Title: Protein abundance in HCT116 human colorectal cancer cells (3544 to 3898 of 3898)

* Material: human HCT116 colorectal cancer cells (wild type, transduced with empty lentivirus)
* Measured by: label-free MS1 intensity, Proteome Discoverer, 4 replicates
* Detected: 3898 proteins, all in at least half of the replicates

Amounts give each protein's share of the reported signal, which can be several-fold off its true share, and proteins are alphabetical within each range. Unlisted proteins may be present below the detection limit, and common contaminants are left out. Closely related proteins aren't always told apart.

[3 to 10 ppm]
{"gene": "ABCB6", "name": "ATP-binding cassette sub-family B member 6"}
{"gene": "ABLIM1", "name": "Actin-binding LIM protein 1"}
{"gene": "ADAM17", "name": "Disintegrin and metalloproteinase domain-containing protein 17"}
{"gene": "AGPAT1", "name": "1-acyl-sn-glycerol-3-phosphate acyltransferase alpha"}
{"gene": "ALAS1", "name": "5-aminolevulinate synthase, non-specific, mitochondrial"}
{"gene": "AMFR", "name": "E3 ubiquitin-protein ligase AMFR"}
{"gene": "ANAPC4", "name": "Anaphase-promoting complex subunit 4"}
{"gene": "ANKS1A", "name": "Ankyrin repeat and SAM domain-containing protein 1A"}
{"gene": "APPL1", "name": "DCC-interacting protein 13-alpha"}
{"gene": "ATG7", "name": "Ubiquitin-like modifier-activating enzyme ATG7"}
{"gene": "AVL9", "name": "Late secretory pathway protein AVL9 homolog"}
{"gene": "BET1", "name": "BET1 homolog"}
{"gene": "BLOC1S6", "name": "Biogenesis of lysosome-related organelles complex 1 subunit 6"}
{"gene": "BRAP", "name": "BRCA1-associated protein"}
{"gene": "BRD8", "name": "Bromodomain-containing protein 8"}
{"gene": "C3orf38", "name": "Uncharacterized protein C3orf38"}
{"gene": "CACUL1", "name": "CDK2-associated and cullin domain-containing protein 1"}
{"gene": "CAMSAP3", "name": "Calmodulin-regulated spectrin-associated protein 3"}
{"gene": "CDCA3", "name": "Cell division cycle-associated protein 3"}
{"gene": "CDKN2AIP", "name": "CDKN2A-interacting protein"}
{"gene": "CDYL", "name": "Chromodomain Y-like protein"}
{"gene": "CEP43", "name": "Centrosomal protein 43"}
{"gene": "CHLSN", "name": "Protein cholesin"}
{"gene": "COX7A2L", "name": "Cytochrome c oxidase subunit 7A2-like, mitochondrial"}
{"gene": "CYP24A1", "name": "1,25-dihydroxyvitamin D(3) 24-hydroxylase, mitochondrial"}
{"gene": "DLGAP4", "name": "Disks large-associated protein 4"}
{"gene": "DNAJC1", "name": "DnaJ homolog subfamily C member 1"}
{"gene": "DPY19L1", "name": "Protein C-mannosyl-transferase DPY19L1"}
{"gene": "ECSIT", "name": "Evolutionarily conserved signaling intermediate in Toll pathway, mitochondrial"}
{"gene": "EHMT1", "name": "Histone-lysine N-methyltransferase EHMT1"}
{"gene": "EIF2B1", "name": "Translation initiation factor eIF2B subunit alpha"}
{"gene": "ERBIN", "name": "Erbin"}
{"gene": "ERI1", "name": "3'-5' exoribonuclease 1"}
{"gene": "FAM169A", "name": "Soluble lamin-associated protein of 75 kDa"}
{"gene": "FARP1", "name": "FERM, ARHGEF and pleckstrin domain-containing protein 1"}
{"gene": "FN1", "name": "Fibronectin"}
{"gene": "FOXK2", "name": "Forkhead box protein K2"}
{"gene": "GFM2", "name": "Ribosome-releasing factor 2, mitochondrial"}
{"gene": "GLYR1", "name": "Cytokine-like nuclear factor N-PAC"}
{"gene": "GMNN", "name": "Geminin"}
{"gene": "GPR89B", "name": "Golgi pH regulator B"}
{"gene": "GTPBP3", "name": "5-taurinomethyluridine-[tRNA] synthase subunit GTPB3, mitochondrial"}
{"gene": "H3BQ06", "name": "TBC1 domain family member 24"}
{"gene": "HERC2", "name": "E3 ubiquitin-protein ligase HERC2"}
{"gene": "HGFAC", "name": "Hepatocyte growth factor activator serine protease"}
{"gene": "HLA-A", "name": "HLA class I histocompatibility antigen, A alpha chain"}
{"gene": "HS2ST1", "name": "Heparan sulfate 2-O-sulfotransferase 1"}
{"gene": "HSPA13", "name": "Heat shock 70 kDa protein 13"}
{"gene": "IGF2R", "name": "Cation-independent mannose-6-phosphate receptor"}
{"gene": "IKBIP", "name": "Inhibitor of nuclear factor kappa-B kinase-interacting protein"}
{"gene": "INPPL1", "name": "Phosphatidylinositol 3,4,5-trisphosphate 5-phosphatase 2"}
{"gene": "IVNS1ABP", "name": "Influenza virus NS1A-binding protein"}
{"gene": "KANK2", "name": "KN motif and ankyrin repeat domain-containing protein 2"}
{"gene": "KDELR1", "name": "ER lumen protein-retaining receptor 1"}
{"gene": "LPCAT2", "name": "Lysophosphatidylcholine acyltransferase 2"}
{"gene": "MAP4K2", "name": "Mitogen-activated protein kinase kinase kinase kinase 2"}
{"gene": "MARS2", "name": "Methionine--tRNA ligase, mitochondrial"}
{"gene": "MCU", "name": "Calcium uniporter protein, mitochondrial"}
{"gene": "MED21", "name": "Mediator of RNA polymerase II transcription subunit 21"}
{"gene": "MEN1", "name": "Menin"}
{"gene": "MET", "name": "Hepatocyte growth factor receptor"}
{"gene": "MIA2", "name": "Melanoma inhibitory activity protein 2"}
{"gene": "MICU1", "name": "Calcium uptake protein 1, mitochondrial"}
{"gene": "MINK1", "name": "Misshapen-like kinase 1"}
{"gene": "MTFR1L", "name": "Mitochondrial fission regulator 1-like"}
{"gene": "NCAPD3", "name": "Condensin-2 complex subunit D3"}
{"gene": "NUB1", "name": "NEDD8 ultimate buster 1"}
{"gene": "PCCA", "name": "Propionyl-CoA carboxylase alpha chain, mitochondrial"}
{"gene": "PKIB", "name": "cAMP-dependent protein kinase inhibitor beta"}
{"gene": "POLA1", "name": "DNA polymerase alpha catalytic subunit"}
{"gene": "POLR3D", "name": "DNA-directed RNA polymerase III subunit RPC4"}
{"gene": "PPP1R21", "name": "Protein phosphatase 1 regulatory subunit 21"}
{"gene": "PTPN2", "name": "Tyrosine-protein phosphatase non-receptor type 2"}
{"gene": "QSER1", "name": "Glutamine and serine-rich protein 1"}
{"gene": "RAB3A", "name": "Ras-related protein Rab-3A"}
{"gene": "RAB5B", "name": "Ras-related protein Rab-5B"}
{"gene": "RBM4B", "name": "RNA-binding protein 4B"}
{"gene": "RXRB", "name": "Retinoic acid receptor RXR-beta"}
{"gene": "SAMD1", "name": "Sterile alpha motif domain-containing protein 1"}
{"gene": "SCAF1", "name": "Splicing factor, arginine/serine-rich 19"}
{"gene": "SDCBP", "name": "Syntenin-1"}
{"gene": "SEC62", "name": "Translocation protein SEC62"}
{"gene": "SLU7", "name": "Pre-mRNA-splicing factor SLU7"}
{"gene": "SP1", "name": "Transcription factor Sp1"}
{"gene": "SRSF8", "name": "Serine/arginine-rich splicing factor 8"}
{"gene": "TDP2", "name": "Tyrosyl-DNA phosphodiesterase 2"}
{"gene": "TGS1", "name": "Trimethylguanosine synthase"}
{"gene": "TIA1", "name": "Cytotoxic granule associated RNA binding protein TIA1"}
{"gene": "TJP3", "name": "Tight junction protein ZO-3"}
{"gene": "UBQLN2", "name": "Ubiquilin-2"}
{"gene": "UQCRQ", "name": "Cytochrome b-c1 complex subunit 8"}
{"gene": "USP3", "name": "Ubiquitin carboxyl-terminal hydrolase 3"}
{"gene": "WDR48", "name": "WD repeat-containing protein 48"}
{"gene": "WNK1", "name": "Serine/threonine-protein kinase WNK1"}
{"gene": "XRN1", "name": "5'-3' exoribonuclease 1"}
{"gene": "ZC3H11B", "name": "Zinc finger CCCH-type-containing 11B"}
{"gene": "ZFPL1", "name": "Zinc finger protein-like 1"}
{"gene": "ZMAT2", "name": "Zinc finger matrin-type protein 2"}
{"gene": "ZMYM3", "name": "Zinc finger MYM-type protein 3"}
{"gene": "ZNF143", "name": "Zinc finger protein 143"}
{"gene": "ZNF277", "name": "Zinc finger protein 277"}
{"gene": "ZNFX1", "name": "NFX1-type zinc finger-containing protein 1"}

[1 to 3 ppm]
{"gene": "A0A0C4DFX4", "protein": "Snf2 related CREBBP activator protein"}
{"gene": "ABCD1", "protein": "ATP-binding cassette sub-family D member 1"}
{"gene": "ACAA2", "protein": "3-ketoacyl-CoA thiolase, mitochondrial"}
{"gene": "ACSL1", "protein": "Long-chain-fatty-acid--CoA ligase 1"}
{"gene": "ACTR8", "protein": "Actin-related protein 8"}
{"gene": "ADA", "protein": "Adenosine deaminase"}
{"gene": "AHCYL2", "protein": "Adenosylhomocysteinase 3"}
{"gene": "AKT3", "protein": "RAC-gamma serine/threonine-protein kinase"}
{"gene": "ALDH5A1", "protein": "Succinate-semialdehyde dehydrogenase, mitochondrial"}
{"gene": "AP1G2", "protein": "AP-1 complex subunit gamma-like 2"}
{"gene": "AP3M2", "protein": "AP-3 complex subunit mu-2"}
{"gene": "ARIH2", "protein": "E3 ubiquitin-protein ligase ARIH2"}
{"gene": "ARMC8", "protein": "Armadillo repeat-containing protein 8"}
{"gene": "BAD", "protein": "Bcl2-associated agonist of cell death"}
{"gene": "BAK1", "protein": "Bcl-2 homologous antagonist/killer"}
{"gene": "BAZ1A", "protein": "Bromodomain adjacent to zinc finger domain protein 1A"}
{"gene": "BAZ2A", "protein": "Bromodomain adjacent to zinc finger domain protein 2A"}
{"gene": "BCAP29", "protein": "B-cell receptor-associated protein 29"}
{"gene": "BIN3", "protein": "Bridging integrator 3"}
{"gene": "BLOC1S3", "protein": "Biogenesis of lysosome-related organelles complex 1 subunit 3"}
{"gene": "BNIP1", "protein": "Vesicle transport protein SEC20"}
{"gene": "BOD1L1", "protein": "Biorientation of chromosomes in cell division protein 1-like 1"}
{"gene": "C11orf54", "protein": "Ester hydrolase C11orf54"}
{"gene": "C17orf75", "protein": "Protein Njmu-R1"}
{"gene": "C2CD5", "protein": "C2 domain-containing protein 5"}
{"gene": "CADM4", "protein": "Cell adhesion molecule 4"}
{"gene": "CC2D1A", "protein": "Coiled-coil and C2 domain-containing protein 1A"}
{"gene": "CCNB2", "protein": "G2/mitotic-specific cyclin-B2"}
{"gene": "CD99", "protein": "CD99 antigen"}
{"gene": "CDC37L1", "protein": "Hsp90 co-chaperone Cdc37-like 1"}
{"gene": "CDCA2", "protein": "Cell division cycle-associated protein 2"}
{"gene": "CDCA5", "protein": "Sororin"}
{"gene": "CFAP36", "protein": "Cilia- and flagella-associated protein 36"}
{"gene": "CHD6", "protein": "Chromodomain-helicase-DNA-binding protein 6"}
{"gene": "CIT", "protein": "Citron Rho-interacting kinase"}
{"gene": "CLMN", "protein": "Calmin"}
{"gene": "CLSPN", "protein": "Claspin"}
{"gene": "COG2", "protein": "Conserved oligomeric Golgi complex subunit 2"}
{"gene": "COMMD10", "protein": "COMM domain-containing protein 10"}
{"gene": "COX8A", "protein": "Cytochrome c oxidase subunit 8A, mitochondrial"}
{"gene": "CRTAP", "protein": "Cartilage-associated protein"}
{"gene": "CUX1", "protein": "Homeobox protein cut-like 1"}
{"gene": "CXXC1", "protein": "CXXC-type zinc finger protein 1"}
{"gene": "CYB5R1", "protein": "NADH-cytochrome b5 reductase 1"}
{"gene": "DDX28", "protein": "Probable ATP-dependent RNA helicase DDX28"}
{"gene": "DFFB", "protein": "DNA fragmentation factor subunit beta"}
{"gene": "DGCR8", "protein": "Microprocessor complex subunit DGCR8"}
{"gene": "DHX34", "protein": "Probable ATP-dependent RNA helicase DHX34"}
{"gene": "EAPP", "protein": "E2F-associated phosphoprotein"}
{"gene": "EGLN1", "protein": "Egl nine homolog 1"}
{"gene": "EHMT2", "protein": "Histone-lysine N-methyltransferase EHMT2"}
{"gene": "EIF4G3", "protein": "Eukaryotic translation initiation factor 4 gamma 3"}
{"gene": "ELL", "protein": "RNA polymerase II elongation factor ELL"}
{"gene": "EPHB2", "protein": "Ephrin type-B receptor 2"}
{"gene": "EPHX2", "protein": "Bifunctional epoxide hydrolase 2"}
{"gene": "EXOC6B", "protein": "Exocyst complex component 6B"}
{"gene": "FANCD2", "protein": "Fanconi anemia group D2 protein"}
{"gene": "FNBP1", "protein": "Formin-binding protein 1"}
{"gene": "GCFC2", "protein": "Intron Large complex component GCFC2"}
{"gene": "GLA", "protein": "Alpha-galactosidase A"}
{"gene": "GLE1", "protein": "mRNA export factor GLE1"}
{"gene": "GPATCH8", "protein": "G patch domain-containing protein 8"}
{"gene": "GPC1", "protein": "Glypican-1"}
{"gene": "GRK2", "protein": "Beta-adrenergic receptor kinase 1"}
{"gene": "GRN", "protein": "Progranulin"}
{"gene": "GRPEL2", "protein": "GrpE protein homolog 2, mitochondrial"}
{"gene": "GZMA", "protein": "Granzyme A"}
{"gene": "HAX1", "protein": "HCLS1-associated protein X-1"}
{"gene": "HDDC3", "protein": "Guanosine-3',5'-bis(diphosphate) 3'-pyrophosphohydrolase MESH1"}
{"gene": "HIRIP3", "protein": "HIRA-interacting protein 3"}
{"gene": "HJURP", "protein": "Holliday junction recognition protein"}
{"gene": "HMMR", "protein": "Hyaluronan mediated motility receptor"}
{"gene": "HOOK3", "protein": "Protein Hook homolog 3"}
{"gene": "IGFBP2", "protein": "Insulin-like growth factor-binding protein 2"}
{"gene": "IKBKG", "protein": "NF-kappa-B essential modulator"}
{"gene": "INTS15", "protein": "Integrator complex subunit 15"}
{"gene": "INTS9", "protein": "Integrator complex subunit 9"}
{"gene": "IRF2BP1", "protein": "Interferon regulatory factor 2-binding protein 1"}
{"gene": "IRF3", "protein": "Interferon regulatory factor 3"}
{"gene": "JUND", "protein": "Transcription factor JunD"}
{"gene": "KCMF1", "protein": "E3 ubiquitin-protein ligase KCMF1"}
{"gene": "KIF15", "protein": "Kinesin-like protein KIF15"}
{"gene": "KIF18A", "protein": "Kinesin-like protein KIF18A"}
{"gene": "KIFAP3", "protein": "Kinesin-associated protein 3"}
{"gene": "KLC4", "protein": "Kinesin light chain 4"}
{"gene": "LARP1B", "protein": "La-related protein 1B"}
{"gene": "LRRC41", "protein": "Leucine-rich repeat-containing protein 41"}
{"gene": "MAGED1", "protein": "Melanoma-associated antigen D1"}
{"gene": "MAP7D1", "protein": "MAP7 domain-containing protein 1"}
{"gene": "MAPK12", "protein": "Mitogen-activated protein kinase 12"}
{"gene": "MAX", "protein": "Protein max"}
{"gene": "MCL1", "protein": "Induced myeloid leukemia cell differentiation protein Mcl-1"}
{"gene": "MCM10", "protein": "Protein MCM10 homolog"}
{"gene": "MDM4", "protein": "Protein Mdm4"}
{"gene": "MGA", "protein": "MAX gene-associated protein"}
{"gene": "MID1", "protein": "E3 ubiquitin-protein ligase Midline-1"}
{"gene": "MON2", "protein": "Protein MON2 homolog"}
{"gene": "MPZL1", "protein": "Myelin protein zero-like protein 1"}
{"gene": "MRM1", "protein": "rRNA methyltransferase 1, mitochondrial"}
{"gene": "MSI1", "protein": "RNA-binding protein Musashi homolog 1"}
{"gene": "MTMR14", "protein": "Phosphatidylinositol-3,5-bisphosphate 3-phosphatase MTMR14"}
{"gene": "MYH6", "protein": "Myosin-6"}
{"gene": "MYO9B", "protein": "Unconventional myosin-IXb"}
{"gene": "NCK1", "protein": "SH2/SH3 adapter protein NCK1"}
{"gene": "NDE1", "protein": "Nuclear distribution protein nudE homolog 1"}
{"gene": "NECAP1", "protein": "Adaptin ear-binding coat-associated protein 1"}
{"gene": "NEDD4", "protein": "E3 ubiquitin-protein ligase NEDD4"}
{"gene": "NEPRO", "protein": "Nucleolus and neural progenitor protein"}
{"gene": "NR2F1", "protein": "COUP transcription factor 1"}
{"gene": "NSD2", "protein": "Histone-lysine N-methyltransferase NSD2"}
{"gene": "NSRP1", "protein": "Nuclear speckle splicing regulatory protein 1"}
{"gene": "NTHL1", "protein": "Endonuclease III-like protein 1"}
{"gene": "PAK1", "protein": "Serine/threonine-protein kinase PAK 1"}
{"gene": "PALM", "protein": "Paralemmin-1"}
{"gene": "PANK2", "protein": "Pantothenate kinase 2, mitochondrial"}
{"gene": "PARVB", "protein": "Beta-parvin"}
{"gene": "PASK", "protein": "PAS domain-containing serine/threonine-protein kinase"}
{"gene": "PCF11", "protein": "Pre-mRNA cleavage complex 2 protein Pcf11"}
{"gene": "PDCL", "protein": "Phosducin-like protein"}
{"gene": "PHAX", "protein": "Phosphorylated adapter RNA export protein"}
{"gene": "PNKD", "protein": "Probable thioesterase PNKD"}
{"gene": "POGLUT1", "protein": "Protein O-glucosyltransferase 1"}
{"gene": "POLE4", "protein": "DNA polymerase epsilon subunit 4"}
{"gene": "POLR1F", "protein": "DNA-directed RNA polymerase I subunit RPA43"}
{"gene": "POLR3B", "protein": "DNA-directed RNA polymerase III subunit RPC2"}
{"gene": "PPP1R12C", "protein": "Protein phosphatase 1 regulatory subunit 12C"}
{"gene": "PRAME", "protein": "Melanoma antigen preferentially expressed in tumors"}
{"gene": "PRCC", "protein": "Proline-rich protein PRCC"}
{"gene": "PRMT7", "protein": "Protein arginine N-methyltransferase 7"}
{"gene": "PTGR2", "protein": "Prostaglandin reductase 2"}
{"gene": "PVR", "protein": "Poliovirus receptor"}
{"gene": "RAB11FIP5", "protein": "Rab11 family-interacting protein 5"}
{"gene": "RAB12", "protein": "Ras-related protein Rab-12"}
{"gene": "RAB3IL1", "protein": "Guanine nucleotide exchange factor for Rab-3A"}
{"gene": "RAB4A", "protein": "Ras-related protein Rab-4A"}
{"gene": "RAB6B", "protein": "Ras-related protein Rab-6B"}
{"gene": "RAD18", "protein": "E3 ubiquitin-protein ligase RAD18"}
{"gene": "RANBP9", "protein": "Ran-binding protein 9"}
{"gene": "RBM33", "protein": "RNA-binding protein 33"}
{"gene": "RDH14", "protein": "Retinol dehydrogenase 14"}
{"gene": "RECQL4", "protein": "ATP-dependent DNA helicase Q4"}
{"gene": "RELL1", "protein": "RELT-like protein 1"}
{"gene": "RGPD5", "protein": "RANBP2-like and GRIP domain-containing protein 5/6"}
{"gene": "RNF10", "protein": "E3 ubiquitin-protein ligase RNF10"}
{"gene": "RRN3", "protein": "RNA polymerase I-specific transcription initiation factor RRN3"}
{"gene": "RSF1", "protein": "Remodeling and spacing factor 1"}
{"gene": "RSRC1", "protein": "Serine/Arginine-related protein 53"}
{"gene": "SERPINB8", "protein": "Serpin B8"}
{"gene": "SH3GLB1", "protein": "Endophilin-B1"}
{"gene": "SIAE", "protein": "Sialate O-acetylesterase"}
{"gene": "SIPA1", "protein": "Signal-induced proliferation-associated protein 1"}
{"gene": "SLC20A2", "protein": "Sodium-dependent phosphate transporter 2"}
{"gene": "SLC25A32", "protein": "Solute carrier family 25 member 32"}
{"gene": "SLC38A10", "protein": "Solute carrier family 38 member 10"}
{"gene": "SLC7A6", "protein": "Y+L amino acid transporter 2"}
{"gene": "SMARCD1", "protein": "SWI/SNF-related matrix-associated actin-dependent regulator of chromatin subfamily D member 1"}
{"gene": "SMG1", "protein": "Serine/threonine-protein kinase SMG1"}
{"gene": "SMURF2", "protein": "E3 ubiquitin-protein ligase SMURF2"}
{"gene": "SNRNP27", "protein": "U4/U6.U5 small nuclear ribonucleoprotein 27 kDa protein"}
{"gene": "SNX4", "protein": "Sorting nexin-4"}
{"gene": "SOWAHC", "protein": "Ankyrin repeat domain-containing protein SOWAHC"}
{"gene": "SPAG5", "protein": "Sperm-associated antigen 5"}
{"gene": "SPEN", "protein": "Msx2-interacting protein"}
{"gene": "STIM1", "protein": "Stromal interaction molecule 1"}
{"gene": "STK38L", "protein": "Serine/threonine-protein kinase 38-like"}
{"gene": "STRBP", "protein": "Spermatid perinuclear RNA-binding protein"}
{"gene": "SYNE2", "protein": "Nesprin-2"}
{"gene": "SYT1", "protein": "Synaptotagmin-1"}
{"gene": "TAF2", "protein": "Transcription initiation factor TFIID subunit 2"}
{"gene": "TAF6", "protein": "Transcription initiation factor TFIID subunit 6"}
{"gene": "TAP1", "protein": "Antigen peptide transporter 1"}
{"gene": "TASOR", "protein": "Protein TASOR"}
{"gene": "TCEAL4", "protein": "Transcription elongation factor A protein-like 4"}
{"gene": "THG1L", "protein": "Probable tRNA(His) guanylyltransferase"}
{"gene": "THOC7", "protein": "THO complex subunit 7"}
{"gene": "TIAM1", "protein": "Rho guanine nucleotide exchange factor TIAM1"}
{"gene": "TMED8", "protein": "Protein TMED8"}
{"gene": "TMEM38B", "protein": "Trimeric intracellular cation channel type B"}
{"gene": "TOP3B", "protein": "DNA topoisomerase 3-beta-1"}
{"gene": "TOPBP1", "protein": "DNA topoisomerase 2-binding protein 1"}
{"gene": "TP53BP2", "protein": "Apoptosis-stimulating of p53 protein 2"}
{"gene": "TRAPPC5", "protein": "Trafficking protein particle complex subunit 5"}
{"gene": "TRIM21", "protein": "E3 ubiquitin-protein ligase TRIM21"}
{"gene": "TRIM4", "protein": "E3 ubiquitin-protein ligase TRIM4"}
{"gene": "TRIM65", "protein": "E3 ubiquitin-protein ligase TRIM65"}
{"gene": "TRIO", "protein": "Triple functional domain protein"}
{"gene": "TRRAP", "protein": "Transformation/transcription domain-associated protein"}
{"gene": "TTF2", "protein": "Transcription termination factor 2"}
{"gene": "TUBGCP4", "protein": "Gamma-tubulin complex component 4"}
{"gene": "TUT1", "protein": "Speckle targeted PIP5K1A-regulated poly(A) polymerase"}
{"gene": "TUT7", "protein": "Terminal uridylyltransferase 7"}
{"gene": "TWNK", "protein": "Twinkle mtDNA helicase"}
{"gene": "UAP1L1", "protein": "UDP-N-acetylhexosamine pyrophosphorylase-like protein 1"}
{"gene": "USP47", "protein": "Ubiquitin carboxyl-terminal hydrolase 47"}
{"gene": "VANGL1", "protein": "Vang-like protein 1"}
{"gene": "VARS2", "protein": "Valine--tRNA ligase, mitochondrial"}
{"gene": "VPS26C", "protein": "Vacuolar protein sorting-associated protein 26C"}
{"gene": "VPS37A", "protein": "Vacuolar protein sorting-associated protein 37A"}
{"gene": "VPS50", "protein": "Syndetin"}
{"gene": "VWA5A", "protein": "von Willebrand factor A domain-containing protein 5A"}
{"gene": "WASHC4", "protein": "WASH complex subunit 4"}
{"gene": "WBP2", "protein": "WW domain-binding protein 2"}
{"gene": "WDR76", "protein": "WD repeat-containing protein 76"}
{"gene": "WRAP53", "protein": "Telomerase Cajal body protein 1"}
{"gene": "ZFYVE19", "protein": "Abscission/NoCut checkpoint regulator"}
{"gene": "ZMYM4", "protein": "Zinc finger MYM-type protein 4"}
{"gene": "ZNF574", "protein": "Zinc finger protein 574"}

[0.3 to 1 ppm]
{"gene_name": "ABHD12", "protein": "Lysophosphatidylserine lipase ABHD12"}
{"gene_name": "AGAP3", "protein": "Arf-GAP with GTPase, ANK repeat and PH domain-containing protein 3"}
{"gene_name": "BLM", "protein": "RecQ-like DNA helicase BLM"}
{"gene_name": "CBR3", "protein": "Carbonyl reductase [NADPH] 3"}
{"gene_name": "CEP55", "protein": "Centrosomal protein of 55 kDa"}
{"gene_name": "CPNE7", "protein": "Copine-7"}
{"gene_name": "CREBBP", "protein": "CREB-binding protein"}
{"gene_name": "DNAJC10", "protein": "DnaJ homolog subfamily C member 10"}
{"gene_name": "DNAJC21", "protein": "DnaJ homolog subfamily C member 21"}
{"gene_name": "EPB41L5", "protein": "Band 4.1-like protein 5"}
{"gene_name": "FRMD8P1", "protein": "Putative FERM domain-containing protein FRMD8P1"}
{"gene_name": "GRIPAP1", "protein": "GRIP1-associated protein 1"}
{"gene_name": "HSPA6", "protein": "Heat shock 70 kDa protein 6"}
{"gene_name": "KIF1B", "protein": "Kinesin-like protein KIF1B"}
{"gene_name": "KIF20A", "protein": "Kinesin-like protein KIF20A"}
{"gene_name": "MED12", "protein": "Mediator of RNA polymerase II transcription subunit 12"}
{"gene_name": "MED15", "protein": "Mediator of RNA polymerase II transcription subunit 15"}
{"gene_name": "MED29", "protein": "Mediator of RNA polymerase II transcription subunit 29"}
{"gene_name": "MYCBP2", "protein": "E3 ubiquitin-protein ligase MYCBP2"}
{"gene_name": "MYL6B", "protein": "Myosin light chain 6B"}
{"gene_name": "MYO5A", "protein": "Unconventional myosin-Va"}
{"gene_name": "NCKIPSD", "protein": "NCK-interacting protein with SH3 domain"}
{"gene_name": "NEDD1", "protein": "Protein NEDD1"}
{"gene_name": "NUMBL", "protein": "Numb-like protein"}
{"gene_name": "PACSIN3", "protein": "Protein kinase C and casein kinase substrate in neurons protein 3"}
{"gene_name": "PALM3", "protein": "Paralemmin-3"}
{"gene_name": "PBX2", "protein": "Pre-B-cell leukemia transcription factor 2"}
{"gene_name": "PDLIM3", "protein": "PDZ and LIM domain protein 3"}
{"gene_name": "PEX16", "protein": "Peroxisomal membrane protein PEX16"}
{"gene_name": "PEX3", "protein": "Peroxisomal biogenesis factor 3"}
{"gene_name": "PLBD2", "protein": "Putative phospholipase B-like 2"}
{"gene_name": "PPM1F", "protein": "Protein phosphatase 1F"}
{"gene_name": "RAB8B", "protein": "Ras-related protein Rab-8B"}
{"gene_name": "RGPD4", "protein": "RanBP2-like and GRIP domain-containing protein 4"}
{"gene_name": "SAMD4B", "protein": "Protein Smaug homolog 2"}
{"gene_name": "SIX4", "protein": "Homeobox protein SIX4"}
{"gene_name": "SPTBN2", "protein": "Spectrin beta chain, non-erythrocytic 2"}
{"gene_name": "TACC2", "protein": "Transforming acidic coiled-coil-containing protein 2"}
{"gene_name": "TAOK2", "protein": "Serine/threonine-protein kinase TAO2"}
{"gene_name": "TMF1", "protein": "TATA element modulatory factor"}
{"gene_name": "TONSL", "protein": "Tonsoku-like protein"}
{"gene_name": "TTF1", "protein": "Transcription termination factor 1"}
{"gene_name": "USP4", "protein": "Ubiquitin carboxyl-terminal hydrolase 4"}

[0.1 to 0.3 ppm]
{"gene": "CEP41", "protein_name": "Centrosomal protein of 41 kDa"}
{"gene": "KNSTRN", "protein_name": "Small kinetochore-associated protein"}
{"gene": "PRRC2B", "protein_name": "Protein PRRC2B"}